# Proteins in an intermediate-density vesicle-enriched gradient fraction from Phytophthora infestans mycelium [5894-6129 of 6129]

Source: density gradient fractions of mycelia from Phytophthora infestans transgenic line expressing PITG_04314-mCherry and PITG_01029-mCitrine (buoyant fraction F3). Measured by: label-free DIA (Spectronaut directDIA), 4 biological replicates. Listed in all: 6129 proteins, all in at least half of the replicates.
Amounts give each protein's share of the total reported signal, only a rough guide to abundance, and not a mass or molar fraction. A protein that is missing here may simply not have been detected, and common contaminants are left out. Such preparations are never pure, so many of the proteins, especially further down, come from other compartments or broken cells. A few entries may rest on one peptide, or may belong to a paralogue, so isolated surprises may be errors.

| rank | symbol | protein | amount (ppm) | found in |
| --- | --- | --- | --- | --- |
| 5894 | PITG_19870 | bax inhibitor-like protein | 0.17 | 2/4 |
| 5895 | PITG_00745 | N-acetylglucosamine-1-phosphotransferase, putative | 0.17 | 3/4 |
| 5896 | PITG_17788 | coiled-coil domain-containing protein 94 | 0.17 | 2/4 |
| 5897 | PITG_06686 | conserved hypothetical protein | 0.17 | 2/4 |
| 5898 | PITG_15125 | secreted RxLR effector peptide protein, putative | 0.17 | 3/4 |
| 5899 | PITG_05175 | conserved hypothetical protein | 0.17 | 2/4 |
| 5900 | PITG_14976 | pyridoxal phosphate phosphatase, putative | 0.16 | 2/4 |
| 5901 | PITG_00339 | conserved hypothetical protein | 0.16 | 3/4 |
| 5902 | PITG_02040 | deoxyribonuclease TATDN1-like protein | 0.16 | 3/4 |
| 5903 | PITG_17508 | glucosylceramidase, putative | 0.16 | 2/4 |
| 5904 | PITG_15779 | conserved hypothetical protein | 0.16 | 3/4 |
| 5905 | PITG_09886 | alternative oxidase, mitochondrial precursor | 0.16 | 2/4 |
| 5906 | PITG_03064 | kinesin-like protein | 0.16 | 2/4 |
| 5907 | PITG_11469 | conserved hypothetical protein | 0.16 | 2/4 |
| 5908 | PITG_00031 | conserved hypothetical protein | 0.16 | 4/4 |
| 5909 | PITG_03587 | Mitochondrial Protein Translocase (MPT) Family | 0.16 | 2/4 |
| 5910 | PITG_15309 | DNA mismatch repair protein mutS, putative | 0.16 | 2/4 |
| 5911 | PITG_16228 | conserved hypothetical protein | 0.16 | 3/4 |
| 5912 | PITG_15669 | conserved hypothetical protein | 0.16 | 2/4 |
| 5913 | PITG_17588 | histidine acid phosphatase, putative | 0.16 | 2/4 |
| 5914 | PITG_07057 | conserved hypothetical protein | 0.15 | 2/4 |
| 5915 | PITG_13721 | alpha | 0.15 | 2/4 |
| 5916 | PITG_10792 | conserved hypothetical protein | 0.15 | 2/4 |
| 5917 | PITG_01579 | transcription factor, putative | 0.15 | 2/4 |
| 5918 | PITG_04902 | conserved hypothetical protein | 0.15 | 3/4 |
| 5919 | PITG_05763 | conserved hypothetical protein | 0.15 | 3/4 |
| 5920 | PITG_21571 | conserved hypothetical protein | 0.15 | 3/4 |
| 5921 | PITG_16927 | conserved hypothetical protein | 0.15 | 2/4 |
| 5922 | PITG_09522 | conserved hypothetical protein | 0.15 | 2/4 |
| 5923 | PITG_05907 | conserved hypothetical protein | 0.15 | 3/4 |
| 5924 | PITG_17609 | conserved hypothetical protein | 0.15 | 2/4 |
| 5925 | PITG_16003 | conserved hypothetical protein | 0.14 | 2/4 |
| 5926 | PITG_20762 | conserved hypothetical protein | 0.14 | 2/4 |
| 5927 | PITG_03480 | conserved hypothetical protein | 0.14 | 2/4 |
| 5928 | PITG_05334 | conserved hypothetical protein | 0.14 | 3/4 |
| 5929 | PITG_03629 | conserved hypothetical protein | 0.14 | 2/4 |
| 5930 | PITG_21595 | conserved hypothetical protein | 0.14 | 2/4 |
| 5931 | PITG_14605 | conserved hypothetical protein | 0.14 | 3/4 |
| 5932 | PITG_00288 | conserved hypothetical protein | 0.14 | 3/4 |
| 5933 | PITG_14136 | tRNA-dihydrouridine synthase, putative | 0.14 | 3/4 |
| 5934 | PITG_16210 | ubulin-tyrosine ligase-like protein | 0.14 | 2/4 |
| 5935 | PITG_15957 | serine protease family S33, putative | 0.14 | 3/4 |
| 5936 | PITG_13914 | protein kinase, putative | 0.14 | 2/4 |
| 5937 | PITG_04482 | Drug/Metabolite Transporter (DMT) Superfamily | 0.14 | 2/4 |
| 5938 | PITG_00412 | conserved hypothetical protein | 0.14 | 2/4 |
| 5939 | PITG_05278 | conserved hypothetical protein | 0.14 | 3/4 |
| 5940 | PITG_05761 | transmembrane protein, putative | 0.14 | 2/4 |
| 5941 | PITG_07257 | conserved hypothetical protein | 0.14 | 2/4 |
| 5942 | PITG_14767 | protein phosphatase 2C, putative | 0.14 | 2/4 |
| 5943 | PITG_16526 | DNA-directed RNA polymerases III 12.5 kDa polypeptide | 0.13 | 3/4 |
| 5944 | PITG_10486 | DNA replication complex GINS protein PSF2, putative | 0.13 | 3/4 |
| 5945 | PITG_07848 | conserved hypothetical protein | 0.13 | 2/4 |
| 5946 | PITG_07312 | TATA-box-binding protein | 0.13 | 2/4 |
| 5947 | PITG_17728 | conserved hypothetical protein | 0.13 | 2/4 |
| 5948 | PITG_08585 | conserved hypothetical protein | 0.13 | 3/4 |
| 5949 | PITG_03346 | cleavage induced hypothetical protein | 0.13 | 3/4 |
| 5950 | PITG_21914 | conserved hypothetical protein | 0.13 | 2/4 |
| 5951 | PITG_05696 | NAD-dependent glycerol-3-phosphate dehydrogenase | 0.13 | 3/4 |
| 5952 | PITG_13172 | GPI mannosyltransferase, putative | 0.12 | 2/4 |
| 5953 | PITG_12124 | protein phosphatase 2C, putative | 0.12 | 2/4 |
| 5954 | PITG_04489 | peroxisome assembly factor, putative | 0.12 | 2/4 |
| 5955 | PITG_03714 | conserved hypothetical protein | 0.12 | 2/4 |
| 5956 | PITG_04725 | conserved hypothetical protein | 0.12 | 2/4 |
| 5957 | PITG_01555 | conserved hypothetical protein | 0.12 | 3/4 |
| 5958 | PITG_14731 | conserved hypothetical protein | 0.12 | 3/4 |
| 5959 | PITG_02947 | conserved hypothetical protein | 0.12 | 2/4 |
| 5960 | PITG_15196 | conserved hypothetical protein | 0.12 | 2/4 |
| 5961 | PITG_13345 | conserved hypothetical protein | 0.12 | 4/4 |
| 5962 | PITG_11038 | ATP-dependent helicase, putative | 0.12 | 2/4 |
| 5963 | PITG_12669 | conserved hypothetical protein | 0.12 | 3/4 |
| 5964 | PITG_03264 | Monovalent Cation:Proton Antiporter-1 (CPA1) Family | 0.12 | 2/4 |
| 5965 | PITG_03524 | conserved hypothetical protein | 0.12 | 2/4 |
| 5966 | PITG_14006 | N-acetyltransferase, putative | 0.12 | 3/4 |
| 5967 | PITG_01456 | histone acetyltransferase ESA1 | 0.12 | 2/4 |
| 5968 | PITG_16060 | conserved hypothetical protein | 0.12 | 3/4 |
| 5969 | PITG_14197 | conserved hypothetical protein | 0.11 | 2/4 |
| 5970 | PITG_04230 | conserved hypothetical protein | 0.11 | 3/4 |
| 5971 | PITG_11496 | conserved hypothetical protein | 0.11 | 3/4 |
| 5972 | PITG_16495 | conserved hypothetical protein | 0.11 | 3/4 |
| 5973 | PITG_12234 | phosphatidic acid phosphatase | 0.11 | 2/4 |
| 5974 | PITG_15550 | conserved hypothetical protein | 0.11 | 3/4 |
| 5975 | PITG_04424 | SNARE associated Golgi protein, putative | 0.11 | 2/4 |
| 5976 | PITG_03014 | F-box protein, putative | 0.11 | 2/4 |
| 5977 | PITG_18867 | tRNA-dihydrouridine synthase, putative | 0.11 | 2/4 |
| 5978 | PITG_01650 | conserved hypothetical protein | 0.11 | 3/4 |
| 5979 | PITG_02067 | pre-mRNA-splicing factor cwc2, putative | 0.11 | 2/4 |
| 5980 | PITG_22225 | conserved hypothetical protein | 0.11 | 4/4 |
| 5981 | PITG_09446 | conserved hypothetical protein | 0.11 | 2/4 |
| 5982 | PITG_07945 | snRNA-activating protein complex subunit 3, putative | 0.11 | 2/4 |
| 5983 | PITG_15857 | conserved hypothetical protein | 0.1 | 2/4 |
| 5984 | PITG_04560 | conserved hypothetical protein | 0.1 | 2/4 |
| 5985 | PITG_06691 | cell division control protein 42 | 0.1 | 3/4 |
| 5986 | PITG_12946 | hydroxyacylglutathione hydrolase | 0.1 | 2/4 |
| 5987 | PITG_17986 | conserved hypothetical protein | 0.1 | 2/4 |
| 5988 | PITG_17260 | conserved hypothetical protein | 0.099 | 2/4 |
| 5989 | PITG_20157 | Axonemal Inner Arm I1 Intermediate Chain Dynein | 0.099 | 2/4 |
| 5990 | PITG_03817 | Major Facilitator Superfamily (MFS) | 0.099 | 2/4 |
| 5991 | PITG_03746 | conserved hypothetical protein | 0.099 | 2/4 |
| 5992 | PITG_02476 | conserved hypothetical protein | 0.098 | 2/4 |
| 5993 | PITG_14239 | Poly(A) polymerase, putative | 0.098 | 3/4 |
| 5994 | PITG_03973 | conserved hypothetical protein | 0.098 | 2/4 |
| 5995 | PITG_04942 | conserved hypothetical protein | 0.097 | 2/4 |
| 5996 | PITG_08684 | conserved hypothetical protein | 0.097 | 2/4 |
| 5997 | PITG_01560 | conserved hypothetical protein | 0.096 | 2/4 |
| 5998 | PITG_09920 | conserved hypothetical protein | 0.095 | 2/4 |
| 5999 | PITG_13040 | conserved hypothetical protein | 0.094 | 2/4 |
| 6000 | PITG_17168 | conserved hypothetical protein | 0.094 | 3/4 |
| 6001 | PITG_16871 | conserved hypothetical protein | 0.093 | 2/4 |
| 6002 | PITG_18250 | conserved hypothetical protein | 0.092 | 2/4 |
| 6003 | PITG_16272 | M96 mating-specific protein family | 0.09 | 2/4 |
| 6004 | PITG_22809 | phospholipase D, Pi-sPLD-like-6 | 0.09 | 2/4 |
| 6005 | PITG_12178 | conserved hypothetical protein | 0.089 | 3/4 |
| 6006 | PITG_04928 | conserved hypothetical protein | 0.089 | 2/4 |
| 6007 | PITG_00710 | isoamyl acetate-hydrolyzing esterase, putative | 0.089 | 2/4 |
| 6008 | PITG_04626 | Amino Acid/Auxin Permease (AAAP) Family | 0.088 | 2/4 |
| 6009 | PITG_00735 | conserved hypothetical protein | 0.088 | 2/4 |
| 6010 | PITG_06740 | conserved hypothetical protein | 0.087 | 3/4 |
| 6011 | PITG_12764 | ubiquitin-specific protease, putative | 0.087 | 2/4 |
| 6012 | PITG_07845 | glycylpeptide N-tetradecanoyltransferase 2 | 0.086 | 2/4 |
| 6013 | PITG_07417 | conserved hypothetical protein | 0.086 | 2/4 |
| 6014 | PITG_06373 | putative GPI-anchored serine-rich elicitin INL3b-like protein | 0.085 | 2/4 |
| 6015 | PITG_10690 | conserved hypothetical protein | 0.085 | 2/4 |
| 6016 | PITG_05355 | conserved hypothetical protein | 0.084 | 2/4 |
| 6017 | PITG_07564 | Folate-Biopterin Transporter (FBT) Family | 0.084 | 2/4 |
| 6018 | PITG_03691 | conserved hypothetical protein | 0.082 | 2/4 |
| 6019 | PITG_02620 | conserved hypothetical protein | 0.082 | 3/4 |
| 6020 | PITG_14802 | conserved hypothetical protein | 0.082 | 3/4 |
| 6021 | PITG_20293 | hypothetical protein | 0.081 | 2/4 |
| 6022 | PITG_09818 | conserved hypothetical protein | 0.081 | 3/4 |
| 6023 | PITG_16538 | conserved hypothetical protein | 0.08 | 2/4 |
| 6024 | PITG_05634 | hypothetical protein | 0.08 | 2/4 |
| 6025 | PITG_10239 | myosin heavy chain kinase, putative | 0.079 | 2/4 |
| 6026 | PITG_21962 | alpha | 0.079 | 2/4 |
| 6027 | PITG_13421 | tripeptidyl-peptidase, putative | 0.079 | 2/4 |
| 6028 | PITG_01810 | Drug/Metabolite Transporter (DMT) Superfamily | 0.079 | 2/4 |
| 6029 | PITG_08000 | glucosylceramidase | 0.077 | 2/4 |
| 6030 | PITG_05670 | cleavage induced conserved hypothetical protein | 0.077 | 2/4 |
| 6031 | PITG_22552 | hypothetical protein | 0.077 | 2/4 |
| 6032 | PITG_14518 | conserved hypothetical protein | 0.076 | 2/4 |
| 6033 | PITG_12989 | glutathione S-transferase theta, putative | 0.076 | 2/4 |
| 6034 | PITG_01226 | conserved hypothetical protein | 0.076 | 2/4 |
| 6035 | PITG_16930 | carbohydrate esterase, putative | 0.075 | 2/4 |
| 6036 | PITG_09675 | phosphatidate cytidylyltransferase, putative | 0.075 | 3/4 |
| 6037 | PITG_04834 | conserved hypothetical protein | 0.075 | 2/4 |
| 6038 | PITG_11822 | conserved hypothetical protein | 0.074 | 2/4 |
| 6039 | PITG_13115 | conserved hypothetical protein | 0.074 | 2/4 |
| 6040 | PITG_01927 | conserved hypothetical protein | 0.074 | 2/4 |
| 6041 | PITG_15748 | conserved hypothetical protein | 0.074 | 2/4 |
| 6042 | PITG_19219 | conserved hypothetical protein | 0.071 | 2/4 |
| 6043 | PITG_03965 | transmembrane protein, putative | 0.07 | 2/4 |
| 6044 | PITG_02635 | conserved hypothetical protein | 0.07 | 2/4 |
| 6045 | PITG_03545 | conserved hypothetical protein | 0.069 | 2/4 |
| 6046 | PITG_11761 | conserved hypothetical protein | 0.068 | 3/4 |
| 6047 | PITG_20808 | serine/threonine protein kinase | 0.068 | 3/4 |
| 6048 | PITG_00659 | conserved hypothetical protein | 0.067 | 2/4 |
| 6049 | PITG_03888 | conserved hypothetical protein | 0.067 | 2/4 |
| 6050 | PITG_15962 | conserved hypothetical protein | 0.066 | 2/4 |
| 6051 | PITG_10592 | DEAD/DEAH box RNA helicase, putative | 0.066 | 3/4 |
| 6052 | PITG_11698 | conserved hypothetical protein | 0.065 | 2/4 |
| 6053 | PITG_15569 | calpain-like protease | 0.064 | 2/4 |
| 6054 | PITG_00330 | phosphatidylinositol-4-phosphate-5-kinase (PI-PIPK-B) | 0.064 | 2/4 |
| 6055 | PITG_15534 | conserved hypothetical protein | 0.064 | 2/4 |
| 6056 | PITG_19156 | conserved hypothetical protein | 0.064 | 2/4 |
| 6057 | PITG_04599 | sestrin-like protein | 0.064 | 2/4 |
| 6058 | PITG_07913 | conserved hypothetical protein | 0.064 | 2/4 |
| 6059 | PITG_02737 | conserved hypothetical protein | 0.061 | 2/4 |
| 6060 | PITG_07041 | conserved hypothetical protein | 0.06 | 2/4 |
| 6061 | PITG_02624 | aspartyl protease family A01B, putative | 0.059 | 2/4 |
| 6062 | PITG_02647 | conserved hypothetical protein | 0.059 | 2/4 |
| 6063 | PITG_12145 | serine protease family S33, putative | 0.059 | 2/4 |
| 6064 | PITG_16016 | cytochrome oxidase assembly protein, putative | 0.056 | 2/4 |
| 6065 | PITG_05328 | conserved hypothetical protein | 0.055 | 2/4 |
| 6066 | PITG_00201 | conserved hypothetical protein | 0.055 | 2/4 |
| 6067 | PITG_05323 | conserved hypothetical protein | 0.054 | 2/4 |
| 6068 | PITG_10935 | phosphatidylinositol kinase (PIK-I) | 0.054 | 2/4 |
| 6069 | PITG_06963 | cyclin-Y-like protein | 0.054 | 2/4 |
| 6070 | PITG_05817 | aspartyl/Asparaginyl beta-hydroxylase, putative | 0.053 | 2/4 |
| 6071 | PITG_00028 | aminoacylase-1, putative | 0.053 | 2/4 |
| 6072 | PITG_06946 | conserved hypothetical protein | 0.053 | 2/4 |
| 6073 | PITG_08805 | hypothetical protein | 0.052 | 2/4 |
| 6074 | PITG_16898 | hypothetical protein | 0.049 | 3/4 |
| 6075 | PITG_01295 | long-chain-fatty-acid-CoA ligase, putative | 0.049 | 2/4 |
| 6076 | PITG_21350 | conserved hypothetical protein | 0.049 | 2/4 |
| 6077 | PITG_04549 | Ferroportin (FP) Family | 0.048 | 2/4 |
| 6078 | PITG_01001 | conserved hypothetical protein | 0.047 | 2/4 |
| 6079 | PITG_13157 | suppressor of necrosis 1, putative | 0.047 | 2/4 |
| 6080 | PITG_17353 | conserved hypothetical protein | 0.047 | 2/4 |
| 6081 | PITG_06680 | conserved hypothetical protein | 0.047 | 2/4 |
| 6082 | PITG_06195 | metalloprotease family M14A, putative | 0.046 | 2/4 |
| 6083 | PITG_18716 | DNA repair and recombination protein RAD26 | 0.045 | 2/4 |
| 6084 | PITG_14466 | conserved hypothetical protein | 0.045 | 2/4 |
| 6085 | PITG_17956 | croquemort mating protein M82 | 0.045 | 2/4 |
| 6086 | PITG_04001 | peptidase family U48, putative | 0.044 | 2/4 |
| 6087 | PITG_13328 | conserved hypothetical protein | 0.042 | 2/4 |
| 6088 | PITG_16913 | ATP-binding Cassette (ABC) Superfamily | 0.042 | 2/4 |
| 6089 | PITG_07175 | conserved hypothetical protein | 0.042 | 2/4 |
| 6090 | PITG_23077 | small cysteine-rich protein SCR91 | 0.042 | 2/4 |
| 6091 | PITG_00016 | DNA-binding protein, putative | 0.04 | 2/4 |
| 6092 | PITG_10508 | programmed cell death protein 2, putative | 0.04 | 2/4 |
| 6093 | PITG_15473 | conserved hypothetical protein | 0.039 | 2/4 |
| 6094 | PITG_15566 | RNA polymerase I-specific transcription initiation factor rrn3, putative | 0.038 | 2/4 |
| 6095 | PITG_02495 | phosphatidylinositol kinase (PIK-L4) | 0.037 | 2/4 |
| 6096 | PITG_16079 | conserved hypothetical protein | 0.037 | 2/4 |
| 6097 | PITG_19558 | conserved hypothetical protein | 0.036 | 2/4 |
| 6098 | PITG_03748 | conserved hypothetical protein | 0.036 | 2/4 |
| 6099 | PITG_21256 | conserved hypothetical protein | 0.035 | 2/4 |
| 6100 | PITG_13975 | hypothetical protein | 0.035 | 2/4 |
| 6101 | PITG_11802 | conserved hypothetical protein | 0.034 | 2/4 |
| 6102 | PITG_01020 | conserved hypothetical protein | 0.032 | 3/4 |
| 6103 | PITG_02088 | conserved hypothetical protein | 0.032 | 2/4 |
| 6104 | PITG_08293 | conserved hypothetical protein | 0.032 | 2/4 |
| 6105 | PITG_05910 | secreted RxLR effector peptide protein, putative | 0.032 | 2/4 |
| 6106 | PITG_02823 | conserved hypothetical protein | 0.032 | 2/4 |
| 6107 | PITG_01161 | crinkler (CRN) family protein, putative | 0.031 | 2/4 |
| 6108 | PITG_07536 | conserved hypothetical protein | 0.031 | 2/4 |
| 6109 | PITG_02820 | phosphatidylinositol-3,4,5-trisphosphate 3-phosphatase, putative | 0.029 | 2/4 |
| 6110 | PITG_06938 | conserved hypothetical protein | 0.028 | 2/4 |
| 6111 | PITG_03405 | conserved hypothetical protein | 0.028 | 2/4 |
| 6112 | PITG_07211 | conserved hypothetical protein | 0.027 | 2/4 |
| 6113 | PITG_01342 | conserved hypothetical protein | 0.027 | 2/4 |
| 6114 | PITG_03155 | secreted RxLR effector peptide protein, putative | 0.026 | 2/4 |
| 6115 | PITG_13255 | conserved hypothetical protein | 0.024 | 2/4 |
| 6116 | PITG_00224 | conserved hypothetical protein | 0.024 | 2/4 |
| 6117 | PITG_01452 | conserved hypothetical protein | 0.023 | 2/4 |
| 6118 | PITG_11254 | exocyst complex component, putative | 0.023 | 2/4 |
| 6119 | PITG_15922 | conserved hypothetical protein | 0.023 | 2/4 |
| 6120 | PITG_08100 | elongation factor G, putative | 0.022 | 2/4 |
| 6121 | PITG_07326 | conserved hypothetical protein | 0.022 | 2/4 |
| 6122 | PITG_12180 | Major Facilitator Superfamily (MFS) | 0.018 | 2/4 |
| 6123 | PITG_08406 | conserved hypothetical protein | 0.016 | 2/4 |
| 6124 | PITG_04061 | conserved hypothetical protein | 0.016 | 2/4 |
| 6125 | PITG_05874 | conserved hypothetical protein | 0.015 | 2/4 |
| 6126 | PITG_15021 | conserved hypothetical protein | 0.012 | 2/4 |
| 6127 | PITG_12163 | conserved hypothetical protein | 0.01 | 2/4 |
| 6128 | PITG_13295 | hypothetical protein | 0.008 | 2/4 |
| 6129 | PITG_13037 | Major Facilitator Superfamily (MFS) | 0.0055 | 2/4 |